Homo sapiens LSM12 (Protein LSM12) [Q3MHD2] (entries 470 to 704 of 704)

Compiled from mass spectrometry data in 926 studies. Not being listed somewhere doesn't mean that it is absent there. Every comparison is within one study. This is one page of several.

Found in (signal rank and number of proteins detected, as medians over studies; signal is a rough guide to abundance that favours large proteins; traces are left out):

- BT-20 cells	no. 3800 of 8100 (1 study)
- thoracic aorta	no. 3500 of 6800 (1 study)
- GAMG cells	no. 3600 of 7000 (2 studies, 2700 to 4500)
- induced neurons	no. 3300 of 5900 (3 studies, 1600 to 3800)
- HSMM-C3 cells	no. 2800 of 4100 (1 study)
- organotypic epidermis	no. 3500 of 6700 (1 study)
- ARPE-19 cells	no. 3500 of 6600 (2 studies, 3400 to 3600)
- primary hepatocytes	no. 3200 of 5400 (2 studies, 3100 to 3200)
- OKF6/TERT1 cells	no. 2800 of 4100 (1 study)
- brainstem	no. 2700 of 4000 (1 study)
- placenta barrier model	no. 3600 of 7000 (1 study)
- PNT1A cells	no. 3200 of 5300 (1 study)
- cultured cancer cells	no. 4000 of 8300 (1 study)
- cerebral cortex	no. 3300 of 5600 (3 studies, 2600 to 4100)
- LNCaP AI cells	no. 3600 of 6700 (1 study)
- perirhinal cortex	no. 3100 of 4900 (1 study)
- brain organoids (Homo sapiens with Oropouche virus)	no. 3200 of 5200 (1 study)
- high-grade glioma	no. 3000 of 4600 (1 study)
- JJN-3 cells	no. 4100 of 8400 (1 study)
- SK-N-SH cells (Homo sapiens with Severe acute respiratory syndrome coronavirus 2)	no. 3000 of 4600 (1 study)
- skin tumor	no. 3600 of 6500 (1 study)
- KM12SM cells	no. 3600 of 6700 (1 study)
- HFFF2 cells (Homo sapiens with Human betaherpesvirus 5)	no. 3700 of 6800 (1 study)
- MDA-MB-468 cells	no. 3500 of 6200 (4 studies, 1800 to 4000)
- fibroblasts (Homo sapiens with Murine respirovirus)	no. 3900 of 7300 (1 study)
- LM2 cells	no. 3900 of 7400 (1 study)
- right atrium	no. 3300 of 5200 (2 studies, 2800 to 3700)
- ovarian tumor	no. 4100 of 8100 (2 studies, 3600 to 4500)
- lentoid bodies	no. 4200 of 8700 (1 study)
- breast	no. 3700 of 6600 (2 studies, 3000 to 4500)
- pancreatic islets	no. 3500 of 5800 (2 studies, 3200 to 3800)
- MDA-MB-231-LM2 cells	no. 3400 of 5600 (1 study)
- N/TERT keratinocytes	no. 3100 of 4700 (1 study)
- peripheral blood leukemia cells	no. 3500 of 5600 (3 studies, 3100 to 3800)
- testis	no. 3500 of 5700 (1 study)
- SUM159PT cells	no. 3400 of 5600 (5 studies, 2100 to 4300)
- jejunal enterocytes	no. 3600 of 6200 (1 study)
- HFF-1 cells (Homo sapiens with Human betaherpesvirus 5)	no. 3300 of 5100 (1 study)
- liver	no. 3600 of 6000 (6 studies, 2600 to 4200)
- urinary bladder	no. 3100 of 4600 (1 study)
- RC-K8 cells	no. 4100 of 7800 (1 study)
- bladder cancer cell lines	no. 3300 of 4900 (1 study)
- left atrium	no. 3400 of 5300 (1 study)
- cultured breast cell line	no. 3900 of 6900 (1 study)
- SK-N-BE(2) cells (Homo sapiens with Human alphaherpesvirus 3)	no. 3500 of 5600 (1 study)
- hepatocytes	no. 3400 of 5200 (1 study)
- pleura	no. 3500 of 5500 (1 study)
- T2 cells	no. 3300 of 4700 (1 study)
- kidney cortex	no. 3700 of 6200 (1 study)
- COR-L24 cells	no. 4400 of 8500 (1 study)
- prefrontal cortex	no. 4500 of 8500 (1 study)
- NCI-H1568 cells	no. 4100 of 7200 (1 study)
- OE33 cells	no. 3600 of 5500 (1 study)
- HPNE cells	no. 3400 of 4900 (1 study)
- kidney tubular epithelial cells	no. 4700 of 9200 (1 study)
- HCCLM3 cells	no. 3700 of 5800 (1 study)
- urothelial cells (Homo sapiens with BK polyomavirus)	no. 4300 of 7500 (1 study)
- sperm	no. 3500 of 5000 (3 studies, 1800 to 3800)
- exocrine pancreas	no. 4100 of 6700 (1 study)
- renal proximal tubular epithelial cells (Homo sapiens with BK polyomavirus)	no. 4300 of 7500 (1 study)
- pelvis bone marrow	no. 3700 of 5500 (1 study)
- urothelial cells	no. 4400 of 7500 (1 study)
- anterior lens capsule	no. 3700 of 5500 (1 study)
- esophagus	no. 3900 of 6000 (1 study)
- renal proximal tubular epithelial cells	no. 4400 of 7500 (1 study)
- liver sinusoidal endothelial cells	no. 4200 of 6800 (1 study)
- NCI-H929 cells	no. 4700 of 8500 (1 study)
- LM3 cells	no. 3700 of 5300 (1 study)
- cervical squamous cell carcinoma cells	no. 4000 of 6300 (1 study)
- HFFF2 cells	no. 4200 of 6700 (1 study)
- pancreas	no. 4000 of 6200 (1 study)
- midbrain organoids	no. 4100 of 6300 (1 study)
- pancreatic neuroendocrine neoplasm	no. 4300 of 7000 (1 study)
- metastatic pancreatic ductal adenocarcinoma tumor	no. 4300 of 7000 (1 study)
- 2-cell embryo	no. 4000 of 6100 (1 study)
- exocrine pancreas parenchyma	no. 4000 of 5900 (1 study)
- HFFF-TERT fibroblasts (Homo sapiens with Human betaherpesvirus 5)	no. 4700 of 7800 (1 study)
- A549-hACE2 cells (Homo sapiens with Severe acute respiratory syndrome coronavirus 2)	no. 4400 of 6700 (1 study)
- synovial fibroblasts	no. 4100 of 6000 (1 study)
- D283 Med cells	no. 5300 of 9600 (1 study)
- colon goblet cells	no. 4400 of 6800 (1 study)
- cancer-associated fibroblasts	no. 4300 of 6400 (1 study)
- A549-hACE2 cells	no. 4500 of 6700 (1 study)
- MEL202 R625G-DEG cells	no. 4900 of 7900 (1 study)
- KBM-7 cells	no. 4800 of 7500 (1 study)
- THP-1 macrophages (Homo sapiens with Vaccinia virus)	no. 4900 of 7200 (1 study)

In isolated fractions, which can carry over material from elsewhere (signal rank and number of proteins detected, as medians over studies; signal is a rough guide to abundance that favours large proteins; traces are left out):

- cancer-associated myofibroblasts, culture medium	no. 220 of 1000 (1 study)
- HEK293F cells, sucrose cushion pellet	no. 330 of 2000 (1 study)
- MDA-MB-231 cells, membranes	no. 640 of 4300 (1 study)
- iPSC-derived motor neurons, synaptosomes	no. 630 of 3300 (1 study)
- HEK293F cells, cytoplasm	no. 900 of 5700 (1 study)
- MDA-MB-231 cells, nucleus	no. 930 of 4600 (1 study)
- BEAS-2B cells, nucleus	no. 830 of 3600 (1 study)
- IMR-90 cells, insoluble fraction	no. 1300 of 7300 (1 study)
- iPSC-derived cardiac fibroblast matrix, decellularized extracellular matrix	no. 1200 of 5700 (1 study)
- NGP cells, plasma membrane	no. 1100 of 5500 (1 study)
- virions (Zaire ebolavirus with Homo sapiens)	no. 920 of 3300 (1 study)
- foreskin fibroblasts, cytoplasm	no. 1300 of 5900 (1 study)
- BEAS-2B cells, cytoplasm	no. 1100 of 3800 (1 study)
- IMR-90 cells, soluble fraction	no. 1500 of 7100 (1 study)
- BLaER1 cells, chromatin	no. 1200 of 4800 (1 study)
- PC-3 cells, extracellular vesicles	no. 1000 of 3600 (1 study)
- Huh7 cells, cytoplasm	no. 1300 of 5700 (1 study)
- A549 cells, early endosomes (Homo sapiens with Influenza A virus)	no. 1900 of 7400 (1 study)
- K562 cells, NP-40-soluble fraction	no. 1600 of 5400 (1 study)
- engineered vascular tissue, ECM-enriched extract (guanidine)	no. 2300 of 7800 (1 study)

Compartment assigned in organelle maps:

- ribosome	iNeurons, CFBE41o- cells
- cytosol, including cytoskeleton	HCC827 cells

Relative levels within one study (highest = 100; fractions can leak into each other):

- UT-7 cells 100, MM6 cells 100, SET-2 cells 91, SD-1 cells 90, down to OCI-AML3 cells 48
- HLE cells 100, HLF cells 96, PLC/PRF/5 cells 94, HepG2 cells 84, down to SNU-387 cells 38
- SW1990 cells 100, Panc 10.05 cells 46, AsPC-1 cells 39, PANC-1 cells 29, down to MIA PaCa-2 cells 23
- HLE cells 100, HLF cells 96, PLC/PRF/5 cells 95, PH5CM-LTb1 cells 88, down to SNU-387 cells 37
- A2780 cells 100, JHOC-5 cells 78, CaOV3 cells 70, SK-OV-3 cells 67, down to OVSAHO cells 40
- fractions of neural stem cells: cytosol 100, whole 85, nucleus 44
- fractions of MDA-MB-231 cells: small extracellular vesicles 100, blebbisomes 72, motile vesicles 48, large extracellular vesicles 25

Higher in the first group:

- human A375 melanoma cells; gemcitabine (20 nM, 24 h) vs untreated: 1.6x (n=3)
- human A549-ACE2 cells; DZNep vs vehicle, SARS-CoV-2 infected: 1.6x (n=4)
- primary B cells isolated from human peripheral blood and cultured; EBV infection (2 days) vs uninfected: 1.8x (n=3)
- primary B cells isolated from human peripheral blood and cultured; EBV infection (4 days) vs uninfected: 2.3x (n=3)
- primary B cells isolated from human peripheral blood and cultured; EBV infection (7 days) vs uninfected: 2.1x (n=3)
- primary B cells isolated from human peripheral blood and cultured; EBV infection (14 days) vs uninfected: 1.9x (n=3)
- primary B cells isolated from human peripheral blood and cultured; EBV infection (28 days) vs uninfected: 1.8x (n=3)
- surgically resected breast tissue from patients with triple-negative breast cancer; triple-negative breast tumor vs matched adjacent non-tumor tissue: 1.7x (n=9)
- primary normal human bronchial epithelial cells (NHBE) grown in culture; SARS-CoV-2 infection vs mock, both vehicle-treated: 1.5x (n=6)
- urea-soluble insoluble fraction of human HEK293 cells transfected with huntingtin exon 1 constructs; Httex1 72Q vs Httex1 16Q: 5.9x (n=3)
- urea-soluble insoluble fraction of human HEK293 cells transfected with huntingtin exon 1 constructs; Httex1 72Q-GFP vs GFP alone: 2.9x (n=3)
- human Huh7.5 hepatoma cells transduced with lentivirus; Zika virus infection vs mock, in empty-vector control cells: 1.6x (n=4)
- human induced pluripotent stem cells 201B7 vs human dermal fibroblasts HDF1388 in culture; iPSC 201B7 vs parental dermal fibroblasts: 2.1x (n=3)
- small extracellular vesicles from the supernatant of human iPSC-derived astrocytes; JC polyomavirus infection (day 28) vs mock infection: 1.6x (n=4)
- macrophages differentiated from human induced pluripotent stem cells; IFNγ plus LPS vs IL-4 (48 h): 1.5x (n=3)
- formalin-fixed paraffin-embedded liver tissue from patients with hepatocellular carcinoma; lymphocyte-rich hepatocellular carcinoma vs adjacent normal tissue: 1.6x (n=13)
- lung tissue of non-small cell lung cancer patients; lung tumor vs normal tumor-adjacent tissue: 1.7x (n=25)
- soluble nuclear fraction of human MB135 myoblasts with inducible PABPN1 Ala16; doxycycline-induced expanded PABPN1 (Ala16) vs vehicle: 1.7x (n=3)
- human induced pluripotent stem cell-derived retinal pigment epithelium monolayers; 48 h after enzymatic dissociation vs undissociated monolayer: 1.3x (n=3)
- human SK-N-BE2 neuroblastoma cells; VZV infection (48 h) vs uninfected: 1.7x (n=12)
- human THP-1 cells; Semliki Forest virus infection vs mock: 1.6x (n=4)

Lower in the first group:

- migrasomes purified from human 786-O renal carcinoma cells; ITM2B knockdown vs control: 2x (n=3)
- human bone marrow-derived mesenchymal stromal cells expanded in culture; adipogenic differentiation (14 days) vs undifferentiated: 2.1x (n=5)
- 10-week cortical organoids differentiated from human induced pluripotent stem cells vs human induced pluripotent stem cells (UCLiOO017-A-1 line); cortical organoids (IDMA medium) vs undifferentiated iPSCs: 3x (n=3)
- 10-week cortical organoids differentiated from human induced pluripotent stem cells vs human induced pluripotent stem cells (UCLiOO017-A-1 line); cortical organoids (BrainPhys medium) vs undifferentiated iPSCs: 2.5x (n=3)
- human CRL-1620 brain cancer cells; Plasmax vs DMEM culture medium: quantified only in DMEM (n=3)
- embryoid bodies differentiated from human H9 embryonic stem cells vs human H9 embryonic stem cells; embryoid body differentiation vs undifferentiated stem cells: 1.3x (n=3)
- embryoid bodies differentiated from human HS980 embryonic stem cells vs human HS980 embryonic stem cells; embryoid body differentiation vs undifferentiated stem cells: 1.4x (n=3)
- human induced pluripotent stem cells undergoing hepatogenic differentiation; day 12 of hepatogenic differentiation vs day 0 undifferentiated: 1.9x (n=4)
- human induced pluripotent stem cells undergoing hepatogenic differentiation; day 12 of HC3X differentiation vs day 0 undifferentiated: 2.8x (n=4)
- human induced pluripotent stem cells undergoing hepatogenic differentiation; day 20 of HC3X differentiation vs day 0 undifferentiated: 3.2x (n=4)
- human HMC3 microglial cells; Torin2 (24 h) vs DMSO: 1.6x (n=3)
- polysomes isolated from human Huh7 cells; poliovirus (3 h) vs mock: 2.7x (n=3)
- polysomes isolated from human Huh7 cells; poliovirus (4 h) vs mock: 3.9x (n=3)
- human imBMEP-A immortalized bone marrow erythroid progenitor cells; day 7 vs day 0 of differentiation: 1.7x (n=8)
- H9 human embryonic stem cells differentiating into induced neurons by NGN2 induction; day 4 vs day 0 of neuronal differentiation: 1.6x (n=2)
- H9 human embryonic stem cells differentiating into induced neurons by NGN2 induction; day 6 vs day 0 of neuronal differentiation: 1.5x (n=2)
- H9 human embryonic stem cells differentiating into induced neurons by NGN2 induction; day 8 vs day 0 of neuronal differentiation: 1.4x (n=2)
- H9 human embryonic stem cells differentiating into induced neurons by NGN2 induction; day 10 vs day 0 of neuronal differentiation: 1.4x (n=2)
- H9 human embryonic stem cells differentiating into induced neurons by NGN2 induction; day 12 vs day 0 of neuronal differentiation: 1.4x (n=2)
- human iPSC-derived cells carrying doxycycline-inducible NGN2, cultured feeder-free; day 14 of neuronal induction vs undifferentiated iPSCs: 2.1x (n=3)
- human induced pluripotent stem cells differentiated into keratinocytes in culture; day 17 of differentiation vs day 0: 1.6x (n=5)
- human KOLF2.1J iPSCs differentiated into neurons in culture; day 7 of neuronal differentiation vs undifferentiated iPSCs: 1.7x (n=5)
- human Ff-I01 iPSCs differentiated into hepatocyte-like cells in 2D culture; day 13 of differentiation vs day 0 iPSCs: 1.4x (n=3)
- human Ff-I01 iPSCs differentiated into hepatocyte-like cells in 2D culture; day 17 of differentiation vs day 0 iPSCs: 1.4x (n=2)
- human MCF-7 breast cancer cells FACS-sorted from 3D spheroids; co-culture with neural progenitor cells vs spheroids alone: 1.4x (n=4)
- human MDA-MB-231 breast cancer cells; palbociclib (7 days) vs DMSO, in serum-containing medium: 1.6x (n=2)
- human MDA-MB-231 breast cancer cells; palbociclib (7 days) vs DMSO, serum-free medium for the last 24 h: 1.3x (n=3)
- human ReNcell neural stem cells differentiated into neurons; day 18 vs day 0 of neuronal induction, 2D culture: 1.7x (n=2)
- human ReNcell neural stem cells differentiated into neurons; day 18 vs day 0 of neuronal induction, 3D culture: 1.5x (n=2)

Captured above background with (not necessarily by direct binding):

- anti-His pull-downs from human A549 lung carcinoma cells transfected with GFP-His-tagged constructs; NCAP-GFP-His pull-down vs GFP-His alone, both after 100 µM arsenite for 1 h: 2x (n=3)
- StcE E447D mucin pull-downs from human Capan-2 pancreatic cancer cell lysate vs human Capan-2 pancreatic cancer cell lysate; StcE E447D pull-down vs unenriched lysate: 13x (n=3)
- anti-FLAG pull-downs from human cultured cells; FLAG-DICER pull-down vs empty vector pull-down, both with control siRNA: quantified only in DICER siCTRL (n=3)
- streptavidin bead pull-downs from lysates of differentiated human KM571 muscle cells; LNA phosphorothioate SSO pull-down vs beads alone: 5.6x (n=3)
- streptavidin bead pull-downs from lysates of differentiated human KM571 muscle cells; 2'MOE phosphorothioate SSO pull-down vs beads alone: 4.3x (n=3)
- streptavidin bead pull-downs from lysates of differentiated human KM571 muscle cells; tcDNA phosphorothioate SSO pull-down vs beads alone: 6.5x (n=3)
- streptavidin bead pull-downs from lysates of differentiated human KM571 muscle cells; tcDNA TSB-C1 pull-down vs beads alone: 6.4x (n=3)
- streptavidin bead pull-downs from lysates of differentiated human KM571 muscle cells; tcDNA TSB-T3 pull-down vs beads alone: 5.8x (n=3)
- streptavidin pull-downs of biotinylated proteins from human Flp-In T-REx 293 cells expressing FLAG-TurboID constructs; FLAG-TurboID-UPF1 vs FLAG-TurboID alone, in wild-type cells: 3.5x (n=3)
- streptavidin pull-downs of biotinylated proteins from human Flp-In T-REx 293 cells expressing FLAG-TurboID constructs; FLAG-TurboID-UPF1 vs FLAG-TurboID alone, in SMG7 knockout cells: quantified only in UPF1 SMG7 KO (n=3)
- streptavidin pull-downs of biotinylated proteins from human Flp-In T-REx 293 cells expressing FLAG-TurboID constructs; FLAG-TurboID-UPF1 vs FLAG-TurboID alone, in SMG7 knockout cells with SMG5 knockdown: 2.6x (n=3)
- anti-FLAG pull-downs from human HEK Flp-In T-REx 293 cells; C-terminally FLAG-HA-tagged FAM98A pull-down vs parental cells without construct: 2x (n=3)
- lncRNA RAP-MS pull-downs from human foreskin fibroblasts lytically infected with HCMV Toledo; RNA1.2 sense probe vs antisense probe: quantified only in RNA1.2 sense (n=2)
- lncRNA RAP-MS pull-downs from human foreskin fibroblasts lytically infected with HCMV Toledo; RNA4.9 sense probe vs antisense probe: quantified only in RNA4.9 sense (n=2)
- anti-IGF2BP3 or control IgG immunoprecipitates from human HCT116 cells; anti-IGF2BP3 pull-down vs control IgG, DMSO vehicle: quantified only in IGF2BP3 DMSO (n=3)
- anti-IGF2BP3 or control IgG immunoprecipitates from human HCT116 cells; anti-IGF2BP3 pull-down vs control IgG, tunicamycin: quantified only in IGF2BP3 tunicamycin (n=3)
- streptavidin pull-downs of biotinylated proteins from human HEK293 Flp-In T-REx cells carrying BirA*-FLAG-HDLBP; BirA*-FLAG-HDLBP induced (doxycycline) vs uninduced, both with biotin: 4.4x (n=2)
- Strep-Tactin pull-downs of SH-tagged bait proteins from tetracycline-induced human T-REx HEK293 Flp-In cells; YAP1 pull-down vs GFP alone pull-down: 3.8x (n=3)
- streptavidin pull-downs of biotinylated proteins from human HEK293 Flp-In T-REx cells expressing FLAG-TurboID constructs; RNPS1 RRM-TurboID vs NLS-TurboID control: quantified only in RNPS1 RRM (n=4)
- anti-ADAR1 pull-downs from human Flp-In T-REx 293 cells vs anti-IgG pull-downs from human Flp-In T-REx 293 cells; anti-ADAR1 IP vs IgG IP: 4.5x (n=6)
- streptavidin pull-downs of biotinylated proteins from human HEK293 DPP9 knockout Flp-In T-REx cells; HA-miniTurboID-DPP9 pull-down vs DPP9 knockout cells without bait: quantified only in mTB-DPP9 bait (n=3)
- pull-downs from the nuclear fraction of DSP-crosslinked human HEK293-F cells; anti-CCT3 IP vs mock IgG IP, nuclear fraction: quantified only in nucleus CCT3 (n=4)
- human 293T cells expressing APEX2 alone or APEX2-tagged ER exit site components; APEX2-SEC16A vs APEX2 alone, in TECPR2 mutant cells: 5.7x (n=4)
- human 293T cells expressing APEX2 alone or APEX2-tagged ER exit site components; APEX2-SEC23A vs APEX2 alone, in TECPR2 mutant cells: 5x (n=4)
- human 293T cells expressing APEX2 alone or APEX2-tagged ER exit site components; APEX2-SEC23B vs APEX2 alone, in TECPR2 mutant cells: 3.1x (n=4)
- human 293T cells expressing APEX2 alone or APEX2-tagged ER exit site components; APEX2-SEC31A vs APEX2 alone, in TECPR2 mutant cells: 3.5x (n=4)
- streptavidin pull-downs of biotinylated proteins from human HEK293T cells expressing BioID-Myc constructs; BioID-Myc-EYA4 pull-down vs BioID-Myc alone: 2.7x (n=4)
- Strep-tactin pull-downs of DDX6-myc from transfected human HEK293T cells; DDX6-myc pull-down vs empty vector pull-down: 30x (n=3)
- anti-HA pull-downs from human Huh7.5 hepatoma cells; HA-tagged IGF2BP2 pull-down vs empty-vector control pull-down, mock-infected: quantified only in IGF2BP2 mock (n=5)
- anti-HA pull-downs from human Huh7.5 hepatoma cells; HA-tagged IGF2BP2 pull-down vs empty-vector control pull-down, Zika virus-infected: quantified only in IGF2BP2 ZIKV (n=5)
- streptavidin bead pull-downs from lysate of human INA-6 myeloma cells; probe BG135 pull-down vs control beads: 2.5x (n=3)
- centrosome-bait immunoprecipitates from iPSC-derived human neural stem cells (day 15); CEP63 pull-down vs no-antibody control, DMSO-treated: quantified only in CEP63 DMSO (n=4)
- anti-GFP pull-downs from human iPSC-derived neurons; wild-type FUS-eGFP pull-down vs untargeted control pull-down: quantified only in FUS WT (n=3)
- anti-GFP pull-downs from human iPSC-derived neurons; P525L FUS-eGFP pull-down vs untargeted control pull-down: quantified only in FUS P525L (n=3)
- immunoprecipitates from human JJN3 myeloma cells; anti-DCAF1 pull-down vs IgG pull-down, VPR08 (150)-treated cells: quantified only in DCAF1 VPR08 150 (n=3)
- immunoprecipitates from human JJN3 myeloma cells; anti-DCAF1 pull-down vs IgG pull-down, VPR08 (300)-treated cells: quantified only in DCAF1 VPR08 300 (n=3)
- human Group 3 medulloblastoma cells; NDP52 IP vs control IP, both irradiated: 2.6x (n=3)
- anti-IgG, anti-CXXC1 and anti-SETD1 immunoprecipitations from human multiple myeloma cells; CXXC1 pull-down vs IgG control: quantified only in CXXC1 IP (n=4)
- XO44 probe pull-downs from human MV4-11 cells; 1 µM XO44 probe vs no probe (DMSO only): 4.5x (n=2)
- immunoprecipitates from oocyte-like cells differentiated from human H9 embryonic stem cells with BMP4 and BOLL overexpression; anti-BOLL pull-down vs IgG control pull-down: 9.5x (n=2)
- anti-HA pull-downs from human SH-SY5Y neuroblastoma cell lysates; HA-Ub-PA probe pull-down vs no-probe control: 2.1x (n=2)
- nucleic acid affinity pull-downs from lysates of human THP-1 cells; poly(A:U) vs poly(U): quantified only in poly(A:U) (n=4)
- nucleic acid affinity pull-downs from lysates of human THP-1 cells; 5' cap ssRNA vs 5' hydroxyl ssRNA: 2.1x (n=3)
- pull-downs from human TREx-BCBL1-RTA B cell lymphoma cells latently infected with KSHV; anti-SFPQ pull-down vs IgG pull-down, latent cells: 10x (n=2)
- streptavidin pull-downs of APEX-biotinylated proteins from tetracycline-induced human U2OS cells under sodium arsenate stress; G3BP1-APEX vs NES-APEX pull-down, both with DMSO and arsenate stress: 6.1x (n=3)
- streptavidin pull-downs of APEX-biotinylated proteins from tetracycline-induced human U2OS cells under sodium arsenate stress; G3BP1-APEX vs NES-APEX pull-down, both with QUMA-1 and arsenate stress: 6x (n=4)

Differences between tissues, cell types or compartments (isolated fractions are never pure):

- Homo sapiens; embryonal carcinoma cells vs foreskin fibroblasts: 2.5x higher (n=3)
- archival FFPE triple-negative breast cancer tissue, laser-microdissected cellular neighborhoods; immune-enriched vs tumor-enriched cellular neighborhood: 1.6x lower (n=4)
- Homo sapiens CD4+ T cells; nucleus vs cytosol, resting cells: 2.6x lower (n=3)
- Homo sapiens CD4+ T cells; membrane/organelle fraction vs cytosol, resting cells: 2.9x lower (n=3)
- Homo sapiens; cultured fibroblasts vs cultured keratinocytes: 2.1x higher (n=5)
- Homo sapiens; embryonic stem cells vs foreskin fibroblasts: 1.9x higher (n=3)
- Homo sapiens; fibroblasts vs iPSCs: 1.5x lower (n=3)
- Homo sapiens; foreskin fibroblasts vs H9 embryonic stem cells: 1.3x lower (n=3)
- Homo sapiens foreskin fibroblasts; nuclear vs cytoplasmic fraction, mock-infected: 3.5x lower (n=3)
- Homo sapiens HEK293F cells; nuclear fraction vs cytoplasmic fraction: 1.8x lower (n=4)
- Homo sapiens; Huh-7 Lunet hepatoma cells vs HEK293 cells: 1.9x lower (n=4)
- extracellular vesicles from conditioned medium of human Jurkat cells; 30,000 g pellet vs 10,000 g pellet: 1.9x lower (n=3)
- extracellular vesicles from conditioned medium of human Jurkat cells; 100,000 g pellet vs 10,000 g pellet: 1.9x lower (n=3)
- extracellular vesicles from human MDA-MB-231 breast cancer cells; MoVes vs small EVs: 1.9x lower (n=3)
- human neural stem cells; nucleus vs whole cell input: 1.8x lower (n=4)
- human neural stem cells; nucleus vs cytosol: 2.3x lower (n=4)
- Homo sapiens; ductal organoids vs exocrine tissue: 2.5x higher (n=2)

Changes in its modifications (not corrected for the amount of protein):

- K86 acetylation (Q3MHD2): human HAP1 cells; HDAC3 knockout with catalytically inactive HDAC3 vs wild type: 1.5x higher (n=3)
- T73 phosphorylation (Q3MHD2): human cardiac myocytes (HCM) in culture; 10% serum (10 min) vs untreated: 10x higher (n=4)
- T73 phosphorylation (Q3MHD2): human RPE1 epithelial cells; DYRK1B-SFB overexpression (doxycycline, 36 h) vs DYRK1B control line: 1.7x higher (n=2)
- T75 phosphorylation (Q3MHD2): human Jurkat T cells; activation for 6 h vs unstimulated: 2.4x lower (n=3)
- T75 phosphorylation (Q3MHD2): human RPE1 epithelial cells; DYRK1B-SFB overexpression (doxycycline, 36 h) vs DYRK1B control line: 1.8x higher (n=2)
- T75 phosphorylation (Q3MHD2): differentiated human SGBS adipocytes at day 12; 2 µM rosiglitazone vs solvent control: 3x higher (n=4)
- T75 phosphorylation (Q3MHD2): differentiated human SGBS adipocytes at day 12 vs human SGBS preadipocytes; differentiated adipocytes (solvent) vs preadipocytes: 2.6x lower (n=4)